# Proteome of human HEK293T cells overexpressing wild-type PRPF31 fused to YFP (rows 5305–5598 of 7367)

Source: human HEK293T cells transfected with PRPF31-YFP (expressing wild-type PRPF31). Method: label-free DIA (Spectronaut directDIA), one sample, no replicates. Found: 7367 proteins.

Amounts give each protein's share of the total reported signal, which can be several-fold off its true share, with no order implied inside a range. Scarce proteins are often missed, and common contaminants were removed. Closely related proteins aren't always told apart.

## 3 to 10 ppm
- AKTIP – AKT-interacting protein [Q9H8T0]
- ANKRD27 – Ankyrin repeat domain-containing protein 27 [Q96NW4]
- AP4E1 – AP-4 complex subunit epsilon-1 [Q9UPM8]
- AP4M1 – AP-4 complex subunit mu-1 [O00189]
- APBB1 – Amyloid beta precursor protein binding family B member 1 [O00213]
- APTX – Aprataxin [Q7Z2E3]
- ARFGEF2 – Brefeldin A-inhibited guanine nucleotide-exchange protein 2 [Q9Y6D5]
- ARHGAP18 – Rho GTPase-activating protein 18 [Q8N392]
- ARMH3 – Armadillo-like helical domain-containing protein 3 [Q5T2E6]
- ARRDC1 – Arrestin domain-containing protein 1 [Q8N5I2]
- ASDURF – ASNSD1 upstream open reading frame protein [L0R819]
- ATG101 – Autophagy-related protein 101 [Q9BSB4]
- ATG2A – Autophagy-related protein 2 homolog A [Q2TAZ0]
- ATL1 – Atlastin-1 [Q8WXF7]
- ATPSCKMT – ATP synthase subunit C lysine N-methyltransferase [Q6P4H8]
- BAD – Bcl2-associated agonist of cell death [Q92934]
- BAP1 – Ubiquitin carboxyl-terminal hydrolase BAP1 [Q92560]
- BCAR1 – Breast cancer anti-estrogen resistance protein 1 [P56945]
- BLOC1S5 – Biogenesis of lysosome-related organelles complex 1 subunit 5 [Q8TDH9]
- BOLA3 – BolA-like protein 3 [Q53S33]
- BRAF – Serine/threonine-protein kinase B-raf [P15056]
- BSDC1 – BSD domain-containing protein 1 [Q9NW68]
- C1orf226 – Uncharacterized protein C1orf226 [A1L170]
- C4A/C4B – Complement C4-A [P0C0L4]
- CACNA2D1 – Voltage-dependent calcium channel subunit alpha-2/delta-1 [P54289]
- CALCOCO1 – Calcium-binding and coiled-coil domain-containing protein 1 [Q9P1Z2]
- CAMK1D – Calcium/calmodulin-dependent protein kinase type 1D [Q8IU85]
- CAMKMT – Calmodulin-lysine N-methyltransferase [Q7Z624]
- CASKIN2 – Caskin-2 [Q8WXE0]
- CASP2 – Caspase-2 [P42575]
- CCNC – Cyclin-C [P24863]
- CCNYL1 – Cyclin-Y-like protein 1 [Q8N7R7]
- CDCA7L – Cell division cycle-associated 7-like protein [Q96GN5]
- CDR2 – Cerebellar degeneration-related protein 2 [Q01850]
- CEMIP2 – Cell surface hyaluronidase CEMIP2 [Q9UHN6]
- CENPU – Centromere protein U [Q71F23]
- CEP192 – Centrosomal protein of 192 kDa [Q8TEP8]
- CEP350 – Centrosome-associated protein 350 [Q5VT06]
- CEP55 – Centrosomal protein of 55 kDa [Q53EZ4]
- CHMP6 – Charged multivesicular body protein 6 [Q96FZ7]
- CHPF2 – Chondroitin sulfate glucuronyltransferase [Q9P2E5]
- CHST14 – Carbohydrate sulfotransferase 14 [Q8NCH0]
- CMTM3 – CKLF-like MARVEL transmembrane domain-containing protein 3 [Q96MX0]
- COA4 – Cytochrome c oxidase assembly factor 4 homolog, mitochondrial [Q9NYJ1]
- COX17 – Cytochrome c oxidase copper chaperone [Q14061]
- COX18 – Cytochrome c oxidase assembly protein COX18, mitochondrial [Q8N8Q8]
- CREBBP – CREB-binding protein [Q92793]
- CTSL – Procathepsin L [P07711]
- CTU1 – Cytoplasmic tRNA 2-thiolation protein 1 [Q7Z7A3]
- CYP2S1 – Cytochrome P450 2S1 [Q96SQ9]
- CYTH2 – Cytohesin-2 [Q99418]
- DCX – Neuronal migration protein doublecortin [O43602]
- DERPC – Decreased expression in renal and prostate cancer protein [P0CG12]
- DGKE – Diacylglycerol kinase epsilon [P52429]
- DHX34 – Probable ATP-dependent RNA helicase DHX34 [Q14147]
- DIS3L – DIS3-like exonuclease 1 [Q8TF46]
- DNAJC12 – DnaJ homolog subfamily C member 12 [Q9UKB3]
- DPH6 – Diphthine--ammonia ligase [Q7L8W6]
- DPP8 – Dipeptidyl peptidase 8 [Q6V1X1]
- DTNB – Dystrobrevin beta [O60941]
- DUS2 – tRNA-dihydrouridine(20) synthase [NAD(P)+]-like [Q9NX74]
- DUSP3 – Dual specificity protein phosphatase 3 [P51452]
- DYNC2LI1 – Cytoplasmic dynein 2 light intermediate chain 1 [Q8TCX1]
- EDARADD – Ectodysplasin-A receptor-associated adapter protein [Q8WWZ3]
- EDEM3 – ER degradation-enhancing alpha-mannosidase-like protein 3 [Q9BZQ6]
- EEF1AKMT4 – EEF1A lysine methyltransferase 4 [P0DPD7]
- EEF2K – Eukaryotic elongation factor 2 kinase [O00418]
- EHD2 – EH domain-containing protein 2 [Q9NZN4]
- EIF2AK4 – eIF-2-alpha kinase GCN2 [Q9P2K8]
- EMB – Embigin [Q6PCB8]
- EMC10 – ER membrane protein complex subunit 10 [Q5UCC4]
- EMC9 – ER membrane protein complex subunit 9 [Q9Y3B6]
- ENDOD1 – Endonuclease domain-containing 1 protein [O94919]
- EPHA4 – Ephrin type-A receptor 4 [P54764]
- EPHX4 – Epoxide hydrolase 4 [Q8IUS5]
- ERLEC1 – Endoplasmic reticulum lectin 1 [Q96DZ1]
- ETFRF1 – Electron transfer flavoprotein regulatory factor 1 [Q6IPR1]
- FAM117B – Protein FAM117B [Q6P1L5]
- FAM120C – Constitutive coactivator of PPAR-gamma-like protein 2 [Q9NX05]
- FAM168A – Protein FAM168A [Q92567]
- FAM83H – Protein FAM83H [Q6ZRV2]
- FARP1 – FERM, ARHGEF and pleckstrin domain-containing protein 1 [Q9Y4F1]
- FBXO11 – F-box only protein 11 [Q86XK2]
- FBXO3 – F-box only protein 3 [Q9UK99]
- FGD4 – FYVE, RhoGEF and PH domain-containing protein 4 [Q96M96]
- FIGNL1 – Fidgetin-like protein 1 [Q6PIW4]
- FKBPL – FK506-binding protein-like [Q9UIM3]
- FUT11 – GDP-fucose protein O-fucosyltransferase 4 [Q495W5]
- FYN – Tyrosine-protein kinase Fyn [P06241]
- FYTTD1 – UAP56-interacting factor [Q96QD9]
- GABPB1 – GA-binding protein subunit beta-1 [Q06547]
- GALT – Galactose-1-phosphate uridylyltransferase [P07902]
- GGA2 – ADP-ribosylation factor-binding protein GGA2 [Q9UJY4]
- GMEB2 – Glucocorticoid modulatory element-binding protein 2 [Q9UKD1]
- GOLGA7 – Golgin subfamily A member 7 [Q7Z5G4]
- GSTA4 – Glutathione S-transferase A4 [O15217]
- GTF2H4 – General transcription factor IIH subunit 4 [Q92759]
- H6PD – GDH/6PGL endoplasmic bifunctional protein [O95479]
- HEMK2 – Methyltransferase HEMK2 [Q9Y5N5]
- HERC1 – Probable E3 ubiquitin-protein ligase HERC1 [Q15751]
- HJURP – Holliday junction recognition protein [Q8NCD3]
- HOXD13 – Homeobox protein Hox-D13 [P35453]
- HPS6 – BLOC-2 complex member HPS6 [Q86YV9]
- IBTK – Inhibitor of Bruton tyrosine kinase [Q9P2D0]
- IFI30 – Gamma-interferon-inducible lysosomal thiol reductase [P13284]
- IFT46 – Intraflagellar transport protein 46 homolog [Q9NQC8]
- IGF1R – Insulin-like growth factor 1 receptor [P08069]
- IGSF8 – Immunoglobulin superfamily member 8 [Q969P0]
- IMPA2 – Inositol monophosphatase 2 [O14732]
- INPP5A – Inositol polyphosphate-5-phosphatase A [Q14642]
- IQGAP3 – Ras GTPase-activating-like protein IQGAP3 [Q86VI3]
- ISCA2 – Iron-sulfur cluster assembly 2 homolog, mitochondrial [Q86U28]
- ISL2 – Insulin gene enhancer protein ISL-2 [Q96A47]
- ITFG2 – KICSTOR complex protein ITFG2 [Q969R8]
- ITPRID2 – Protein ITPRID2 [P28290]
- KAT2A – Histone acetyltransferase KAT2A [Q92830]
- KAT2B – Histone acetyltransferase KAT2B [Q92831]
- KAT5 – Histone acetyltransferase KAT5 [Q92993]
- KATNAL1 – Katanin p60 ATPase-containing subunit A-like 1 [Q9BW62]
- KDM1B – Lysine-specific histone demethylase 2 [Q8NB78]
- KDM5C – Lysine-specific demethylase 5C [P41229]
- KDM8 – Bifunctional peptidase and arginyl-hydroxylase JMJD5 [Q8N371]
- KIAA1191 – Putative monooxygenase p33MONOX [Q96A73]
- KIF18B – Kinesin-like protein KIF18B [Q86Y91]
- LGMN – Legumain [Q99538]
- LIN9 – Protein lin-9 homolog [Q5TKA1]
- LONRF2 – LON peptidase N-terminal domain and RING finger protein 2 [Q1L5Z9]
- LRCH3 – DISP complex protein LRCH3 [Q96II8]
- LRRC20 – Leucine-rich repeat-containing protein 20 [Q8TCA0]
- LRRC42 – Leucine-rich repeat-containing protein 42 [Q9Y546]
- LRRFIP2 – Leucine-rich repeat flightless-interacting protein 2 [Q9Y608]
- MAP3K2 – Mitogen-activated protein kinase kinase kinase 2 [Q9Y2U5]
- MAP4K3 – Mitogen-activated protein kinase kinase kinase kinase 3 [Q8IVH8]
- MAP7D2 – MAP7 domain-containing protein 2 [Q96T17]
- MAPKAPK3 – MAP kinase-activated protein kinase 3 [Q16644]
- MARK1 – Serine/threonine-protein kinase MARK1 [Q9P0L2]
- MCM10 – Protein MCM10 homolog [Q7L590]
- MCUR1 – Mitochondrial calcium uniporter regulator 1 [Q96AQ8]
- MED10 – Mediator of RNA polymerase II transcription subunit 10 [Q9BTT4]
- MED25 – Mediator of RNA polymerase II transcription subunit 25 [Q71SY5]
- MED8 – Mediator of RNA polymerase II transcription subunit 8 [Q96G25]
- MELK – Maternal embryonic leucine zipper kinase [Q14680]
- METTL15 – 12S rRNA N(4)-cytidine methyltransferase METTL15 [A6NJ78]
- MGRN1 – E3 ubiquitin-protein ligase MGRN1 [O60291]
- MGST3 – Glutathione S-transferase 3, mitochondrial [O14880]
- MICALL1 – MICAL-like protein 1 [Q8N3F8]
- MON1B – Vacuolar fusion protein MON1 homolog B [Q7L1V2]
- MRTFA – Myocardin-related transcription factor A [Q969V6]
- MSRA – Mitochondrial peptide methionine sulfoxide reductase [Q9UJ68]
- MT-ND4 – NADH-ubiquinone oxidoreductase chain 4 [P03905]
- MTMR12 – Myotubularin-related protein 12 [Q9C0I1]
- MTMR3 – Phosphatidylinositol-3,5-bisphosphate 3-phosphatase MTMR3 [Q13615]
- MTRF1L – Peptide chain release factor 1-like, mitochondrial [Q9UGC7]
- MYCBP2 – E3 ubiquitin-protein ligase MYCBP2 [O75592]
- NAA38 – N-alpha-acetyltransferase 38, NatC auxiliary subunit [Q9BRA0]
- NAAA – N-acylethanolamine-hydrolyzing acid amidase [Q02083]
- NAGLU – Alpha-N-acetylglucosaminidase [P54802]
- NARF – Nuclear prelamin A recognition factor [Q9UHQ1]
- NAV1 – Neuron navigator 1 [Q8NEY1]
- NBEA – Neurobeachin [Q8NFP9]
- NDE1 – Nuclear distribution protein nudE homolog 1 [Q9NXR1]
- NEK1 – Serine/threonine-protein kinase Nek1 [Q96PY6]
- NEK4 – Serine/threonine-protein kinase Nek4 [P51957]
- NFRKB – Nuclear factor related to kappa-B-binding protein [Q6P4R8]
- NIBAN1 – Protein Niban 1 [Q9BZQ8]
- NME6 – Nucleoside diphosphate kinase 6 [O75414]
- NMNAT1 – Nicotinamide/nicotinic acid mononucleotide adenylyltransferase 1 [Q9HAN9]
- NR2F6 – Nuclear receptor subfamily 2 group F member 6 [P10588]
- NR3C1 – Glucocorticoid receptor [P04150]
- NSMCE1 – Non-structural maintenance of chromosomes element 1 homolog [Q8WV22]
- NUFIP1 – FMR1-interacting protein NUFIP1 [Q9UHK0]
- NUS1 – Dehydrodolichyl diphosphate synthase complex subunit NUS1 [Q96E22]
- OMA1 – Metalloendopeptidase OMA1, mitochondrial [Q96E52]
- ORMDL3 – ORM1-like protein 3 [Q8N138]
- OSBPL6 – Oxysterol-binding protein-related protein 6 [Q9BZF3]
- OSTM1 – Osteopetrosis-associated transmembrane protein 1 [Q86WC4]
- P3H4 – Endoplasmic reticulum protein SC65 [Q92791]
- PACS2 – Phosphofurin acidic cluster sorting protein 2 [Q86VP3]
- PAG1 – Phosphoprotein associated with glycosphingolipid-enriched microdomains 1 [Q9NWQ8]
- PALM2AKAP2 – PALM2-AKAP2 fusion protein [Q9Y2D5]
- PAQR3 – Progestin and adipoQ receptor family member 3 [Q6TCH7]
- PARVB – Beta-parvin [Q9HBI1]
- PASK – PAS domain-containing serine/threonine-protein kinase [Q96RG2]
- PDZD8 – PDZ domain-containing protein 8 [Q8NEN9]
- PEX16 – Peroxisomal membrane protein PEX16 [Q9Y5Y5]
- PIGG – GPI ethanolamine phosphate transferase 2, catalytic subunit [Q5H8A4]
- PIGO – GPI ethanolamine phosphate transferase 3, catalytic subunit [Q8TEQ8]
- PKN3 – Serine/threonine-protein kinase N3 [Q6P5Z2]
- PLCG2 – 1-phosphatidylinositol 4,5-bisphosphate phosphodiesterase gamma-2 [P16885]
- PLEKHG3 – Pleckstrin homology domain-containing family G member 3 [A1L390]
- PNPLA6 – Patatin-like phospholipase domain-containing protein 6 [Q8IY17]
- POC5 – Centrosomal protein POC5 [Q8NA72]
- PON2 – Serum paraoxonase/arylesterase 2 [Q15165]
- POU3F2 – POU domain, class 3, transcription factor 2 [P20265]
- PPP1R11 – E3 ubiquitin-protein ligase PPP1R11 [O60927]
- PPP1R14A – Protein phosphatase 1 regulatory subunit 14A [Q96A00]
- PTEN – Phosphatidylinositol 3,4,5-trisphosphate 3-phosphatase and dual-specificity protein phosphatase PTEN [P60484]
- PTPRK – Receptor-type tyrosine-protein phosphatase kappa [Q15262]
- PUDP – Pseudouridine-5'-phosphatase [Q08623]
- PWWP2A – PWWP domain-containing protein 2A [Q96N64]
- QSER1 – Glutamine and serine-rich protein 1 [Q2KHR3]
- RAB4B – Ras-related protein Rab-4B [P61018]
- RAI1 – Retinoic acid-induced protein 1 [Q7Z5J4]
- RAPGEF1 – Rap guanine nucleotide exchange factor 1 [Q13905]
- RAPH1 – Ras-associated and pleckstrin homology domains-containing protein 1 [Q70E73]
- RBM38 – RNA-binding protein 38 [Q9H0Z9]
- REEP3 – Receptor expression-enhancing protein 3 [Q6NUK4]
- RIC8B – Chaperone Ric-8B [Q9NVN3]
- RIPK2 – Receptor-interacting serine/threonine-protein kinase 2 [O43353]
- RPAP2 – Putative RNA polymerase II subunit B1 CTD phosphatase RPAP2 [Q8IXW5]
- RPL26L1 – Ribosomal protein uL24-like [Q9UNX3]
- RPP21 – Ribonuclease P protein subunit p21 [Q9H633]
- RTKN – Rhotekin [Q9BST9]
- RUFY3 – Protein RUFY3 [Q7L099]
- RUNDC1 – RUN domain-containing protein 1 [Q96C34]
- SEPHS2 – Selenide, water dikinase 2 [Q99611]
- SEPTIN10 – Septin-10 [Q9P0V9]
- SESN2 – Sestrin-2 [P58004]
- SETX – Probable helicase senataxin [Q7Z333]
- SHC1 – SHC-transforming protein 1 [P29353]
- SIN3B – Paired amphipathic helix protein Sin3b [O75182]
- SIPA1L3 – Signal-induced proliferation-associated 1-like protein 3 [O60292]
- SLC12A9 – Solute carrier family 12 member 9 [Q9BXP2]
- SLC25A25 – Mitochondrial adenyl nucleotide antiporter SLC25A25 [Q6KCM7]
- SLC25A46 – Mitochondrial outer membrane protein SLC25A46 [Q96AG3]
- SLC35B1 – Solute carrier family 35 member B1 [P78383]
- SLC39A1 – Zinc transporter ZIP1 [Q9NY26]
- SLC7A6OS – Probable RNA polymerase II nuclear localization protein SLC7A6OS [Q96CW6]
- SNRNP48 – U11/U12 small nuclear ribonucleoprotein 48 kDa protein [Q6IEG0]
- SNX7 – Sorting nexin-7 [Q9UNH6]
- SP3 – Transcription factor Sp3 [Q02447]
- SPRTN – DNA-dependent metalloprotease SPRTN [Q9H040]
- SPRYD7 – SPRY domain-containing protein 7 [Q5W111]
- SPTY2D1 – Protein SPT2 homolog [Q68D10]
- STAT2 – Signal transducer and activator of transcription 2 [P52630]
- STIM2 – Stromal interaction molecule 2 [Q9P246]
- STK11IP – Serine/threonine-protein kinase 11-interacting protein [Q8N1F8]
- SUOX – Sulfite oxidase, mitochondrial [P51687]
- SV2A – Synaptic vesicle glycoprotein 2A [Q7L0J3]
- SYNRG – Synergin gamma [Q9UMZ2]
- TADA2B – Transcriptional adapter 2-beta [Q86TJ2]
- TADA3 – Transcriptional adapter 3 [O75528]
- TAF1C – TATA box-binding protein-associated factor RNA polymerase I subunit C [Q15572]
- TAF5L – TAF5-like RNA polymerase II p300/CBP-associated factor-associated factor 65 kDa subunit 5L [O75529]
- TAOK2 – Serine/threonine-protein kinase TAO2 [Q9UL54]
- TARS3 – Threonine--tRNA ligase 2, cytoplasmic [A2RTX5]
- TAX1BP3 – Tax1-binding protein 3 [O14907]
- TCP11L1 – T-complex protein 11-like protein 1 [Q9NUJ3]
- TEPSIN – AP-4 complex accessory subunit Tepsin [Q96N21]
- TFAP2A – Transcription factor AP-2-alpha [P05549]
- THAP12 – 52 kDa repressor of the inhibitor of the protein kinase [O43422]
- TM7SF3 – Transmembrane 7 superfamily member 3 [Q9NS93]
- TMEM63B – Mechanosensitive cation channel TMEM63B [Q5T3F8]
- TNIK – TRAF2 and NCK-interacting protein kinase [Q9UKE5]
- TNRC6A – Trinucleotide repeat-containing gene 6A protein [Q8NDV7]
- TOMM40L – Mitochondrial import receptor subunit TOM40B [Q969M1]
- TRIM2 – Tripartite motif-containing protein 2 [Q9C040]
- TRIM41 – E3 ubiquitin-protein ligase TRIM41 [Q8WV44]
- TRIM9 – E3 ubiquitin-protein ligase TRIM9 [Q9C026]
- TROAP – Tastin [Q12815]
- TRUB2 – Pseudouridylate synthase TRUB2, mitochondrial [O95900]
- TSR3 – 18S rRNA aminocarboxypropyltransferase [Q9UJK0]
- TTC17 – Tetratricopeptide repeat protein 17 [Q96AE7]
- TUBGCP5 – Gamma-tubulin complex component 5 [Q96RT8]
- TUBGCP6 – Gamma-tubulin complex component 6 [Q96RT7]
- TXNDC16 – Thioredoxin domain-containing protein 16 [Q9P2K2]
- TXNL4B – Thioredoxin-like protein 4B [Q9NX01]
- UBE2G1 – Ubiquitin-conjugating enzyme E2 G1 [P62253]
- UBTD2 – Ubiquitin domain-containing protein 2 [Q8WUN7]
- UHRF2 – E3 ubiquitin-protein ligase UHRF2 [Q96PU4]
- UPF3A – Regulator of nonsense transcripts 3A [Q9H1J1]
- USP32 – Ubiquitin carboxyl-terminal hydrolase 32 [Q8NFA0]
- UVRAG – UV radiation resistance-associated gene protein [Q9P2Y5]
- VPS26C – Vacuolar protein sorting-associated protein 26C [O14972]
- VPS37A – Vacuolar protein sorting-associated protein 37A [Q8NEZ2]
- VPS39 – Vam6/Vps39-like protein [Q96JC1]
- WBP4 – WW domain-binding protein 4 [O75554]
- XPA – DNA repair protein complementing XP-A cells [P23025]
- ZBTB2 – Zinc finger and BTB domain-containing protein 2 [Q8N680]
- ZBTB7A – Zinc finger and BTB domain-containing protein 7A [O95365]
- ZFC3H1 – Zinc finger C3H1 domain-containing protein [O60293]
- ZFP91 – E3 ubiquitin-protein ligase ZFP91 [Q96JP5]
- ZFYVE19 – Abscission/NoCut checkpoint regulator [Q96K21]
- ZMYM1 – Zinc finger MYM-type protein 1 [Q5SVZ6]
- ZNF106 – Zinc finger protein 106 [Q9H2Y7]
- ZNF146 – Zinc finger protein OZF [Q15072]
- ZNF24 – Zinc finger protein 24 [P17028]
- ZNF277 – Zinc finger protein 277 [Q9NRM2]
- ZNF460 – Zinc finger protein 460 [Q14592]
- ZNF483 – Zinc finger protein 483 [Q8TF39]
- ZNF576 – Zinc finger protein 576 [Q9H609]
- ZNF740 – Zinc finger protein 740 [Q8NDX6]
- ZNF829 – Zinc finger protein 829 [Q3KNS6]
- ZYG11B – Protein zyg-11 homolog B [Q9C0D3]